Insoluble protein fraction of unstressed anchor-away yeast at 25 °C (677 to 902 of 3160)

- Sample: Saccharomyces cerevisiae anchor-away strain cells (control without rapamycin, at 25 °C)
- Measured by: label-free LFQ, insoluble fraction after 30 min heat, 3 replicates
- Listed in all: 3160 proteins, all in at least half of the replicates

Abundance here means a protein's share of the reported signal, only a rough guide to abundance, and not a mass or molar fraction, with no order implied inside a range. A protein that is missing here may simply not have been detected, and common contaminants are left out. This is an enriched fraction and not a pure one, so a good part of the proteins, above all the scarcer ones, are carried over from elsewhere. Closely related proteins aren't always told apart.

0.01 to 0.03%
gene_name,protein
ACH1,Acetyl-CoA hydrolase
ADO1,Adenosine kinase
AHA1,Hsp90 co-chaperone AHA1
AHP1,Peroxiredoxin AHP1
ALB1,Ribosome biogenesis protein ALB1
APE3,Aminopeptidase Y
ARO7,Chorismate mutase
BAT2,"Branched-chain-amino-acid aminotransferase, cytosolic"
BFR2,Protein BFR2
BLM10,Proteasome activator BLM10
BRE5,UBP3-associated protein BRE5
CDC42,Cell division control protein 42
CIK1,Spindle pole body-associated protein CIK1
COX15,Heme A synthase COX15
COX9,"Cytochrome c oxidase subunit 9, mitochondrial"
DIS3,Exosome complex exonuclease DIS3
DLD3,D-2-hydroxyglutarate--pyruvate transhydrogenase DLD3
DNF2,Phospholipid-transporting ATPase DNF2
DST1,Transcription elongation factor S-II
EMC1,ER membrane protein complex subunit 1
EMC5,ER membrane protein complex subunit 5
EMP47,Protein EMP47
ERV25,Endoplasmic reticulum vesicle protein 25
GCS1,ADP-ribosylation factor GTPase-activating protein GCS1
GET2,Golgi to ER traffic protein 2
GGC1,Mitochondrial GTP/GDP carrier protein 1
GLK1,Glucokinase-1
GLN1,Glutamine synthetase
GUT2,"Glycerol-3-phosphate dehydrogenase, mitochondrial"
HSP12,12 kDa heat shock protein
HSP82,ATP-dependent molecular chaperone HSP82
IKI3,Elongator complex protein 1
ILV6,"Acetolactate synthase small subunit, mitochondrial"
IMD4,Inosine-5'-monophosphate dehydrogenase 4
KAP95,Importin subunit beta-1
LSM12,Protein LSM12
LYS12,"Homoisocitrate dehydrogenase, mitochondrial"
MCK1,Protein kinase MCK1
MCY1,Putative mitochondrial cysteine synthase
MEF1,"Elongation factor G, mitochondrial"
MGM101,Mitochondrial genome maintenance protein MGM101
MGR1,Mitochondrial inner membrane i-AAA protease supercomplex subunit MGR1
MIC10,MICOS complex subunit MIC10
MLC1,Myosin light chain 1
MYO2,Myosin-2
NET1,Nucleolar protein NET1
NHP6A,Non-histone chromosomal protein 6A
NOT3,General negative regulator of transcription subunit 3
NSA1,Ribosome biogenesis protein NSA1
NUM1,Nuclear migration protein NUM1
NUP133,Nucleoporin NUP133
NUP145,Nucleoporin NUP145
NUP192,Nucleoporin NUP192
NUP2,Nucleoporin NUP2
NUP60,Nucleoporin NUP60
PDR16,Phosphatidylinositol transfer protein PDR16
PPT1,Serine/threonine-protein phosphatase T
PRB1,Cerevisin
PRE10,Probable proteasome subunit alpha type-7
PRE2,Proteasome subunit beta type-5
PRO3,Pyrroline-5-carboxylate reductase
PRS1,Ribose-phosphate pyrophosphokinase 1
PRS5,Ribose-phosphate pyrophosphokinase 5
PSE1,Importin subunit beta-3
PUP2,Proteasome subunit alpha type-5
RBG2,Ribosome-interacting GTPase 2
RCF2,"Respiratory supercomplex factor 2, mitochondrial"
RCY1,Recyclin-1
RFC3,Replication factor C subunit 3
RIM1,"Single-stranded DNA-binding protein RIM1, mitochondrial"
RNR1,Ribonucleoside-diphosphate reductase large chain 1
RNR4,Ribonucleoside-diphosphate reductase small chain 2
ROK1,ATP-dependent RNA helicase ROK1
RPB2,DNA-directed RNA polymerase II subunit RPB2
RPF2,Ribosome biogenesis protein RPF2
RPN3,26S proteasome regulatory subunit RPN3
RPN6,26S proteasome regulatory subunit RPN6
RPN9,26S proteasome regulatory subunit RPN9
RPT2,26S proteasome regulatory subunit 4 homolog
RPT5,26S proteasome regulatory subunit 6A
RQC2,Ribosome quality control complex subunit 2
RRP1,Ribosomal RNA-processing protein 1
RRP8,25S rRNA (adenine(645)-N(1))-methyltransferase
RVS167,Reduced viability upon starvation protein 167
SAS10,Something about silencing protein 10
SEC18,Vesicular-fusion protein SEC18
SEC66,Translocation protein SEC66
SEC7,ADP-ribosylation factor guanine nucleotide-exchange factor SEC7
SFC1,Succinate/fumarate mitochondrial transporter
SPE3,Spermidine synthase SPE3
SRP101,Signal recognition particle receptor subunit alpha homolog
SSF1,Ribosome biogenesis protein SSF1
SSM4,ERAD-associated E3 ubiquitin-protein ligase DOA10
SSO1,Protein SSO1
TAF5,SAGA complex/transcription factor TFIID complex subunit TAF5
THR1,Homoserine kinase
TIF4632,Eukaryotic initiation factor 4F subunit p130
TMA20,Translation machinery-associated protein 20
TMA22,Translation machinery-associated protein 22
UBA1,Ubiquitin-activating enzyme E1 1
UBP3,Ubiquitin carboxyl-terminal hydrolase 3
URB2,Nucleolar pre-ribosomal-associated protein 2
UTP5,U3 small nucleolar RNA-associated protein 5
VBA4,Vacuolar basic amino acid transporter 4
VIP1,Inositol hexakisphosphate and diphosphoinositol-pentakisphosphate kinase
VTI1,t-SNARE VTI1
YLH47,"LETM1 domain-containing protein YLH47, mitochondrial"
YLR287C,Uncharacterized protein YLR287C
YMR099C,Glucose-6-phosphate 1-epimerase
YMR226C,NADP-dependent 3-hydroxy acid dehydrogenase
YOR1,Oligomycin resistance ATP-dependent permease YOR1
YPL225W,Protein PBDC1 homolog
YPR010C-A,UPF0495 protein YPR010C-A
ZPR1,Zinc finger chaperone ZPR1
ZRC1,Vacuolar zinc transporter ZRC1
ZWF1,Glucose-6-phosphate 1-dehydrogenase

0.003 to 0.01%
gene,description
ACO2,"Homocitrate dehydratase, mitochondrial"
ANP1,Mannan polymerase II complex ANP1 subunit
ARA1,D-arabinose dehydrogenase [NAD(P)+] heavy chain
"ARG5,6","Protein ARG5,6, mitochondrial"
ARP3,Actin-related protein 3
ASM4,Nucleoporin ASM4
ASN2,Asparagine synthetase [glutamine-hydrolyzing] 2
ATP14,"ATP synthase subunit H, mitochondrial"
AYR1,NADPH-dependent 1-acyldihydroxyacetone phosphate reductase
BCY1,cAMP-dependent protein kinase regulatory subunit
BMH2,Protein BMH2
BUD20,Bud site selection protein 20
CDC10,Cell division control protein 10
CDC14,Tyrosine-protein phosphatase CDC14
CHA1,Catabolic L-serine/threonine dehydratase
CHS1,Chitin synthase 1
COY1,Protein CASP
CSR1,Phosphatidylinositol transfer protein CSR1
DBP10,ATP-dependent RNA helicase DBP10
DBP6,ATP-dependent RNA helicase DBP6
DIM1,Dimethyladenosine transferase
EAP1,Protein EAP1
ELO2,Fatty acid elongase 2
EMC2,ER membrane protein complex subunit 2
EMC4,ER membrane protein complex subunit 4
END3,Actin cytoskeleton-regulatory complex protein END3
ERG7,Lanosterol synthase ERG7
ERV29,ER-derived vesicles protein ERV29
ERV46,ER-derived vesicles protein ERV46
FMP52,"Protein FMP52, mitochondrial"
FPR4,FK506-binding protein 4
GCN20,Protein GCN20
GET1,Golgi to ER traffic protein 1
GRX2,Glutaredoxin-2
GUK1,Guanylate kinase
HIS1,ATP phosphoribosyltransferase
HOC1,Putative glycosyltransferase HOC1
HRP1,Nuclear polyadenylated RNA-binding protein 4
IMP3,U3 small nucleolar ribonucleoprotein protein IMP3
KTR3,Probable mannosyltransferase KTR3
LCB4,Sphingoid long chain base kinase 4
LYS1,"Saccharopine dehydrogenase [NAD(+), L-lysine-forming]"
MAP2,Methionine aminopeptidase 2
MIA40,Mitochondrial intermembrane space import and assembly protein 40
MNN9,Mannan polymerase complexes subunit MNN9
MTC1,Maintenance of telomere capping protein 1
NOC3,Nucleolar complex-associated protein 3
NOP14,Nucleolar complex protein 14
NOP53,Ribosome biogenesis protein NOP53
NOP9,Nucleolar protein 9
NSG2,Protein NSG2
NUP159,Nucleoporin NUP159
NUP188,Nucleoporin NUP188
PHO91,Low-affinity phosphate transporter PHO91
PIS1,CDP-diacylglycerol--inositol 3-phosphatidyltransferase
PNO1,Pre-rRNA-processing protein PNO1
POL30,Proliferating cell nuclear antigen
POL5,rDNA transcriptional regulator POL5
POM33,Pore membrane protein of 33 kDa
PRO2,Gamma-glutamyl phosphate reductase
RAS1,Ras-like protein 1
RET1,DNA-directed RNA polymerase III subunit RPC2
RHO5,GTP-binding protein RHO5
RNA14,mRNA 3'-end-processing protein RNA14
RPC10,"DNA-directed RNA polymerases I, II, and III subunit RPABC4"
RPN8,26S proteasome regulatory subunit RPN8
RPO31,DNA-directed RNA polymerase III subunit RPC1
RRP3,ATP-dependent rRNA helicase RRP3
RSA4,Ribosome assembly protein 4
SDA1,Protein SDA1
SDH3,"Succinate dehydrogenase [ubiquinone] cytochrome b subunit, mitochondrial"
SEC16,COPII coat assembly protein SEC16
SEC22,Protein transport protein SEC22
SFH5,Phosphatidylinositol transfer protein SFH5
SKI3,Superkiller protein 3
SLA1,Actin cytoskeleton-regulatory complex protein SLA1
SLA2,Protein SLA2
STV1,"V-type proton ATPase subunit a, Golgi isoform"
SVL3,Styryl dye vacuolar localization protein 3
SWP1,Dolichyl-diphosphooligosaccharide--protein glycosyltransferase subunit SWP1
SXM1,Importin beta SMX1
SYH1,SMY2 homolog 2
TDH1,Glyceraldehyde-3-phosphate dehydrogenase 1
TIM11,"ATP synthase subunit e, mitochondrial"
TIM54,Mitochondrial import inner membrane translocase subunit TIM54
TIM9,Mitochondrial import inner membrane translocase subunit TIM9
TMA108,Protein TMA108
TOM71,Protein TOM71
TPA1,"Prolyl 3,4-dihydroxylase TPA1"
TPD3,Protein phosphatase PP2A regulatory subunit A
TPS2,Trehalose-phosphatase
TRA1,SAGA complex/NuA4 acetyltransferase complex subunit TRA1
TRM3,tRNA (guanosine(18)-2'-O)-methyltransferase
TSR1,Ribosome biogenesis protein TSR1
UTP14,U3 small nucleolar RNA-associated protein 14
UTP18,U3 small nucleolar RNA-associated protein 18
UTP23,rRNA-processing protein UTP23
UTP25,U3 small nucleolar RNA-associated protein 25
VTC1,Vacuolar transporter chaperone complex subunit 1
YBR096W,Probable thioesterase YBR096W
YCK1,Casein kinase I homolog 1
YGR266W,Uncharacterized protein YGR266W
YME2,Mitochondrial escape protein 2
YML6,Large ribosomal subunit protein uL4m
YNK1,Nucleoside diphosphate kinase
YNL134C,Uncharacterized protein YNL134C
YNL247W,Cysteine--tRNA ligase
YRO2,Protein YRO2
YTA12,Mitochondrial inner membrane m-AAA protease component YTA12
YVH1,Tyrosine-protein phosphatase YVH1